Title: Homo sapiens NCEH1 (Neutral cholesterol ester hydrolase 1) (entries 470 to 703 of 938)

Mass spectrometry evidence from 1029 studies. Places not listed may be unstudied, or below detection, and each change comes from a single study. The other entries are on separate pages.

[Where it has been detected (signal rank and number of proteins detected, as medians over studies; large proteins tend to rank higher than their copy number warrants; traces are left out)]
• SCC-25 cells: no. 1800 of 3300 (1 study)
• TIG-3 cells: no. 2600 of 6700 (1 study)
• MNT-1 cells: no. 2400 of 5800 (2 studies)
• carotid artery: no. 1500 of 2200 (1 study)
• U2OS cells: no. 2500 of 6400 (15 studies, middle half 2000 to 2700)
• colorectal adenoma: no. 2300 of 5200 (2 studies, 2200 to 2300)
• platelets: no. 1900 of 3800 (2 studies, 1800 to 2100)
• adipose-derived stem cells: no. 1800 of 3100 (1 study)
• MRC-5 cells: no. 1900 of 3500 (1 study)
• tumor-associated macrophages: no. 2200 of 4700 (2 studies, 140 to 4200)
• aortic valve: no. 2000 of 3800 (1 study)
• Ramos cells: no. 2600 of 6600 (3 studies, 2200 to 2700)
• peripheral blood mononuclear cells: no. 2500 of 6100 (4 studies, 1500 to 2700)
• Flp-In T-REx 293 cells: no. 3000 of 8300 (1 study)
• jejunal enterocytes: no. 2600 of 6200 (1 study)
• sputum: no. 1700 of 2600 (1 study)
• motor cortex: no. 1800 of 3000 (1 study)
• small airway: no. 1700 of 2600 (1 study)
• esophagus: no. 2200 of 4600 (4 studies, 1100 to 3700)
• thyroid gland: no. 2100 of 4100 (2 studies, 1800 to 2400)
• skin-derived mast cells: no. 2100 of 4100 (1 study)
• jejunal mucosa: no. 2700 of 6400 (1 study)
• adipose tissue mast cells: no. 1800 of 3000 (1 study)
• KM12C cells: no. 2800 of 6800 (1 study)
• ovarian carcinoma: no. 2200 of 4400 (1 study)
• peripheral blood leukemia cells: no. 2500 of 5600 (3 studies, 2200 to 2800)
• MCF-7 cells: no. 2800 of 6700 (16 studies, middle half 2600 to 3500)
• MelJuSo cells: no. 2400 of 5000 (2 studies, 1700 to 3100)
• Burkitt lymphoma tumor: no. 2400 of 4900 (1 study)
• LM3 cells: no. 2500 of 5300 (1 study)
• luminal progenitor cells: no. 2700 of 5800 (1 study)
• iPSC-derived cardioids: no. 2400 of 4600 (1 study)
• liver: no. 2500 of 5000 (12 studies, middle half 2100 to 3100)
• skin mast cells: no. 1900 of 2900 (1 study)
• colon: no. 2300 of 4400 (5 studies, 1800 to 3300)
• SGBS preadipocytes: no. 1800 of 2600 (1 study)
• HSC-6 cells: no. 2000 of 3200 (1 study)
• neutrophils: no. 1900 of 2900 (1 study)
• peripheral blood AML blasts: no. 2600 of 5500 (1 study)
• spleen: no. 2000 of 3200 (1 study)
• HFF-1 cells (Homo sapiens with Monkeypox virus): no. 1900 of 3000 (1 study)
• MOLM-13 cells: no. 2700 of 5800 (3 studies, 1900 to 3300)
• MEG-01 cells: no. 3000 of 7300 (2 studies, 2000 to 4100)
• honeycomb cyst airway: no. 2100 of 3500 (1 study)
• Caco-2 cells: no. 2100 of 3600 (4 studies, 700 to 2900)
• melanoma: no. 3100 of 7300 (3 studies, 2400 to 3200)
• retinal pigment epithelium: no. 3000 of 7100 (1 study)
• trophoblast stem cells: no. 2600 of 5200 (2 studies, 1600 to 3600)
• THP-1 macrophages (Homo sapiens with Vaccinia virus): no. 3100 of 7200 (1 study)
• pluripotent stem cells: no. 2700 of 5600 (1 study)
• iPSC-derived cortical neurons: no. 2500 of 4600 (1 study)
• CD4+ T cells: no. 3200 of 7700 (2 studies, 2700 to 3700)
• MV4-11 cells: no. 3000 of 6700 (5 studies, 2700 to 3800)
• pelvis bone marrow: no. 2700 of 5500 (1 study)
• OCI-AML2 cells: no. 2600 of 5200 (2 studies, 2100 to 3200)
• prostate cancer organoids: no. 3100 of 7100 (1 study)
• NB4 cells: no. 2600 of 4900 (2 studies, 1200 to 3900)
• induced hepatocytes: no. 2800 of 5900 (1 study)
• SaOS-2 cells: no. 3100 of 7000 (1 study)
• NB1 cells: no. 3400 of 8300 (2 studies, 3300 to 3400)
• mitral valve: no. 2000 of 3000 (1 study)
• tumor: no. 2900 of 6200 (1 study)
• hepatocyte spheroids: no. 2100 of 3200 (1 study)
• nasal epithelium ALI culture (Homo sapiens with Severe acute respiratory syndrome coronavirus 2): no. 2500 of 4300 (1 study)
• THP-1 cells: no. 2900 of 5900 (13 studies, middle half 1900 to 3400)
• IGROV1 cells: no. 2700 of 5200 (1 study)
• lymphoma cell lines: no. 3600 of 9100 (1 study)
• OMM2.5 cells: no. 2200 of 3400 (1 study)
• AML cells: no. 2900 of 6000 (3 studies, 2000 to 3900)
• HL-60 cells: no. 2800 of 5500 (4 studies, 1200 to 3400)
• imBMEP-A cells: no. 2200 of 3500 (1 study)
• ABC-1 cells: no. 2200 of 3300 (1 study)
• liver spheroids: no. 2900 of 5900 (1 study)
• ERα-CALUX cells: no. 2600 of 4700 (1 study)
• glioblastoma tumor: no. 2100 of 3100 (1 study)
• blood neutrophils: no. 2200 of 3400 (2 studies, 1900 to 2600)
• DAOY cells: no. 3000 of 5900 (2 studies, 1400 to 4500)
• OV231 cells: no. 3300 of 7200 (1 study)
• urothelial cells: no. 3300 of 7500 (1 study)
• iPSC-derived myoblasts: no. 2900 of 5700 (1 study)
• nasal epithelium ALI culture: no. 2500 of 4300 (1 study)
• bone marrow mesenchymal progenitor cells: no. 2300 of 3500 (1 study)
• urothelial cells (Homo sapiens with BK polyomavirus): no. 3400 of 7500 (1 study)
• BT-549 cells: no. 3300 of 7000 (3 studies, 2000 to 4500)
• OVCAR-3 cells: no. 3600 of 8700 (2 studies, 3300 to 4000)
• HFFF-TERT fibroblasts (Homo sapiens with Human betaherpesvirus 5): no. 3300 of 7000 (2 studies, 3200 to 3400)
• MM.1S cells: no. 3000 of 5900 (5 studies, 2000 to 3400)
• cultured breast cell line: no. 3300 of 6900 (1 study)
• RC-K8 cells: no. 3500 of 7800 (1 study)
• RPMI-8226 cells: no. 3100 of 6200 (2 studies, 3000 to 3200)
• HaCaT cells (Homo sapiens with Human alphaherpesvirus 1): no. 3000 of 5800 (1 study)
• NALM-6 cells: no. 3600 of 8100 (1 study)
• A375 cells: no. 3100 of 6000 (12 studies, middle half 2800 to 3900)
• Mono-Mac-6 cells: no. 3100 of 6000 (1 study)
• D283 Med cells: no. 4000 of 9600 (1 study)
• patient-derived glioblastoma cells: no. 2600 of 4100 (1 study)
• U1 cells (Homo sapiens with Human immunodeficiency virus 1): no. 3300 of 6400 (1 study)
• ML-2 cells: no. 3100 of 5800 (1 study)
• breast: no. 3400 of 6600 (2 studies, 3200 to 3500)
• JJN-3 cells: no. 3800 of 8400 (1 study)
• THP-1 cells (Homo sapiens with Semliki Forest virus): no. 2900 of 4900 (1 study)
• NCI-H660 cells: no. 4100 of 9500 (1 study)
• HMy2.C1R cells: no. 3700 of 7700 (1 study)
• U-937 cells: no. 3300 of 6100 (4 studies, 2900 to 3900)
• peripheral blood leukocytes: no. 2700 of 4100 (1 study)
• urinary bladder: no. 2900 of 4600 (1 study)
• acute myeloid leukemia cells: no. 2800 of 4300 (1 study)
• cortical organoids: no. 3000 of 4900 (3 studies, 2900 to 4200)
• SK-MEL-239 cells: no. 3000 of 4700 (1 study)
• articular chondrocytes: no. 3700 of 7200 (1 study)
• HEK293T cells: no. 3800 of 7300 (12 studies, middle half 3600 to 4000)
• HCT-15 cells: no. 3400 of 5900 (2 studies, 2600 to 4200)
• HEK293 cells: no. 3900 of 7500 (15 studies, middle half 3200 to 4600)
• T-ALL cells: no. 3900 of 7500 (1 study)
• SCC13 cells: no. 3000 of 4400 (1 study)
• mobilized peripheral blood CD34+ cells: no. 4100 of 8300 (1 study)
• KURAMOCHI cells: no. 3200 of 5100 (1 study)
• Jurkat cells: no. 4000 of 7500 (6 studies, 3200 to 4400)
• embryonic stem cells: no. 3900 of 7200 (3 studies, 3400 to 5800)
• MM6 cells: no. 3500 of 5900 (1 study)
• 143B cells: no. 3100 of 4500 (1 study)
• MCF7 and T47D cells: no. 4000 of 7400 (1 study)
• K029A cells: no. 3800 of 6600 (1 study)
• SKM-1 cells: no. 3600 of 6000 (1 study)
• differentiated neural progenitor cells: no. 3600 of 5900 (1 study)
• hESC-derived organoids: no. 3900 of 7200 (1 study)
• sperm: no. 3900 of 6800 (2 studies, 3100 to 4600)
• RKO cells: no. 3200 of 4700 (2 studies, 2400 to 4100)
• pancreatic duct-like organoids: no. 3300 of 5000 (2 studies, 2500 to 4200)
• K562 cells: no. 4100 of 7400 (8 studies, middle half 3700 to 4500)
• cerebral organoids: no. 4200 of 7500 (3 studies, 3700 to 5100)
• T cells: no. 3500 of 5300 (2 studies, 3400 to 3600)
• NIH:OVCAR-3 cells: no. 3400 of 4900 (1 study)
• CD4+CCR6- T cells: no. 3400 of 5000 (1 study)
• pancreatic neuroendocrine neoplasm: no. 4100 of 7000 (1 study)
• MD55A3 cells: no. 4300 of 7700 (1 study)
• SET-2 cells: no. 3700 of 5900 (1 study)
• UT-7 cells: no. 3700 of 5900 (1 study)
• LNCaP cells: no. 4000 of 6600 (3 studies, 3700 to 4900)
• SIG-M5 cells: no. 3700 of 5800 (1 study)
• OV81.2 cells: no. 4200 of 7200 (1 study)
• skin organoid epidermis: no. 4200 of 7100 (1 study)
• PL-21 cells: no. 3800 of 5700 (1 study)
• SH-SY5Y cells: no. 4800 of 8900 (4 studies, 2200 to 5400)
• midbrain organoids: no. 4000 of 6300 (1 study)
• HEL cells: no. 3800 of 5500 (1 study)
• iPSC-derived cardiomyocytes: no. 4700 of 8500 (2 studies, 3700 to 5700)
• ME-1 cells: no. 3900 of 5800 (1 study)
• CD34+ hematopoietic stem/progenitor cells: no. 4300 of 7000 (1 study)
• GSC456 glioblastoma stem cells: no. 4400 of 7000 (1 study)
• medulloblastoma: no. 4800 of 8200 (1 study)
• choroid plexus organoids: no. 4200 of 6300 (1 study)
• OCI-AML3 cells: no. 4100 of 6000 (1 study)
• induced neurons: no. 5000 of 8700 (2 studies, 4900 to 5000)
• medulloblastoma tumor: no. 4800 of 8300 (1 study)
• cultured adipocytes: no. 4100 of 6000 (1 study)
• iPSC-derived neurons: no. 4600 of 6900 (3 studies, 3700 to 4900)
• lentoid bodies: no. 5200 of 8700 (1 study)
• synovial membrane: no. 4700 of 7000 (1 study)
• neural stem cells: no. 5200 of 8400 (2 studies, 4200 to 6200)
• BE(2)-C cells: no. 4900 of 7400 (1 study)
• induced pluripotent stem cells: no. 4900 of 7500 (4 studies, 4200 to 5400)
• iPSC-derived dopaminergic neurons: no. 5300 of 8800 (1 study)
• SEM cells: no. 5200 of 8100 (1 study)
• HAP1 cells: no. 5300 of 8300 (2 studies, 4500 to 6100)
• OCI-Ly1 cells: no. 5200 of 7900 (1 study)
• T-REx-293 cells: no. 5700 of 8900 (1 study)
• embryoid bodies: no. 6200 of 9500 (1 study)

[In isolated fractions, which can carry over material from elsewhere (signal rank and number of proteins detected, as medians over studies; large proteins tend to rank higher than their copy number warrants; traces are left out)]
• PNT2 cells, membranes: no. 84 of 3000 (1 study)
• MDA-MB-231 cells, membranes: no. 100 of 4300 (1 study)
• myoblasts, membranes: no. 87 of 3000 (1 study)
• MRC-5 cells, membranes: no. 91 of 2800 (1 study)
• IMR-90 cells, soluble fraction: no. 250 of 7100 (1 study)
• PC-3 cells, membranes: no. 250 of 4600 (1 study)
• SHEP21N cells, membranes: no. 210 of 3200 (1 study)
• angular gyrus, Sarkosyl-soluble fraction: no. 270 of 4000 (1 study)
• retina, RIPA buffer extract: no. 300 of 4600 (1 study)
• retinal pigment epithelium, mitochondria-enriched fraction: no. 290 of 4100 (1 study)
• glioblastoma cells, mitochondria-associated membranes: no. 450 of 7500 (1 study)
• N/TERT keratinocytes, cell surface: no. 290 of 2800 (1 study)
• 16HBE14o- cells, microvesicles: no. 340 of 3800 (1 study)
• angular gyrus, sarkosyl-insoluble fraction: no. 490 of 7500 (1 study)
• SK-BR-3 cells, membranes: no. 290 of 2500 (1 study)
• trophectoderm stem cells, nanovesicles: no. 270 of 2100 (1 study)
• HEK293T cells, REEP5-positive ER membrane vesicles: no. 380 of 3700 (1 study)
• IMR-90 cells, lysosomes: no. 240 of 1300 (1 study)
• umbilical vein endothelial cells, mitochondria: no. 370 of 2900 (1 study)
• brain microvessels, microvessels: no. 280 of 1600 (1 study)
• fibroblasts, mitochondria: no. 340 of 2300 (1 study)
• umbilical vein endothelial cells, mitochondria (Homo sapiens with Acinetobacter baumannii): no. 360 of 2600 (1 study)
• A549 cells, late endosomes (Homo sapiens with Influenza A virus): no. 620 of 7200 (1 study)
• fibroblasts, mitochondria-enriched membranes: no. 440 of 3100 (1 study)
• A549 cells, early endosomes (Homo sapiens with Influenza A virus): no. 680 of 7400 (1 study)
• P493-6 cells, membranes: no. 430 of 2700 (1 study)
• red blood cells, membranes: no. 280 of 1100 (1 study)
• pancreatic cancer cell lines, cell surface: no. 540 of 3600 (1 study)
• lung, extracellular vesicles: no. 410 of 1800 (1 study)
• pancreatic cancer cell lines, nucleus: no. 510 of 2800 (1 study)
• ARPE-19 cells, late endosomes: no. 500 of 2400 (1 study)
• HEK293T cells, SEC61b-positive ER membrane vesicles: no. 470 of 1700 (1 study)
• HUVEC, extracellular matrix deposit: no. 480 of 1700 (1 study)
• middle frontal gyrus, membranes: no. 470 of 1700 (1 study)
• brain white matter, myelin: no. 780 of 4600 (1 study)
• Caco-2 cells, membranes: no. 600 of 2600 (1 study)
• hippocampus, RIPA buffer extract: no. 760 of 4200 (1 study)
• 16HBE14o- cells, microvesicles (Homo sapiens with Mycobacteroides abscessus): no. 790 of 4500 (1 study)
• DOK cells, migrasomes: no. 590 of 2300 (1 study)
• HCT116 cells, membranes: no. 630 of 2400 (1 study)
• engineered vascular tissue, soluble extract: no. 1200 of 8100 (1 study)
• fibroblasts, organelles (Homo sapiens with Murine respirovirus): no. 1100 of 6700 (1 study)
• engineered vascular tissue, ECM-enriched extract (guanidine): no. 1200 of 7800 (1 study)
• HCT116 cells, nucleus: no. 950 of 4700 (1 study)
• fibroblasts, organelles: no. 1100 of 6700 (1 study)
• fibroblasts, nucleus (Homo sapiens with Murine respirovirus): no. 1200 of 6600 (1 study)
• NCI-H358 cells in decellularized lung scaffold, extracellular matrix extract (Homo sapiens with Rattus norvegicus): no. 790 of 3000 (1 study)
• metastatic melanoma tissue, extracellular vesicles: no. 1100 of 6000 (1 study)
• ascites, extracellular vesicles: no. 800 of 2900 (1 study)
• PC-3 cells, extracellular vesicles: no. 980 of 3600 (1 study)
• fibroblasts, nucleus: no. 1300 of 6600 (1 study)
• cerebral cortex, microvessels: no. 1400 of 6100 (1 study)
• IMR-90 cells, insoluble fraction: no. 1700 of 7300 (1 study)
• foreskin fibroblasts, cytoplasm: no. 1600 of 5900 (1 study)
• cerebral cortex, synaptoneurosomes: no. 1600 of 5400 (1 study)
• HEK293T cells, microsomes: no. 1900 of 6400 (1 study)

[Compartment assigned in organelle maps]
• endoplasmic reticulum: Flp-In 293 cells, MRC-5 cells, fibroblasts, HFFF2 cells, HEK293 cells, U2OS cells, A549 cells

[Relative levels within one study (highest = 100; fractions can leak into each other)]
• thyroid cancer cells 100, kidney cancer cell lines 77, biliary tract cancer cell lines 64, pancreas cancer cell lines 53, down to bone cancer cell lines 9
• HCC1937 cells 100, BT-549 cells 94, HCC70 cells 91, SK-BR-3 cells 63, down to HCC1187 cells 27
• BT-20 cells 100, HCC1143 cells 80, SUM149PT cells 64, CAL-51 cells 57, down to MCF7 cells 25
• MDA-MB-231 cells 100, HCC1937 cells 72, BT-549 cells 69, SUM185PE cells 49, down to HCC2157 cells 27
• Kupffer cells 100, hepatic stellate cells 71, liver sinusoidal endothelial cells 16
• foreskin fibroblasts 100, embryoid bodies 12, induced pluripotent stem cells 10
• HT-29 cells 100, RKO cells 9, induced pluripotent stem cells 9
• foreskin fibroblasts 100, embryoid bodies 27, embryonic stem cells 24
• foreskin fibroblasts 100, embryoid bodies 22, embryonic stem cells 20